Streptomyces coelicolor SCO5693 (Probable acyl-CoA dehydrogenase FadE10)

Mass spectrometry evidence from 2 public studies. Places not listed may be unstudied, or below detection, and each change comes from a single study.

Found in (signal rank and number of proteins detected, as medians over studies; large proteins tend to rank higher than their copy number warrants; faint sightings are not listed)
• cultured cells [#860 of 1900 (2 studies, 490 to 1200)]

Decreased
• strain 2H1I vs wild type — Streptomyces coelicolor colonies grown on SFM agar — 8.3x (n=3)
• strain 9H1A vs wild type — Streptomyces coelicolor colonies grown on SFM agar — 7x (n=3)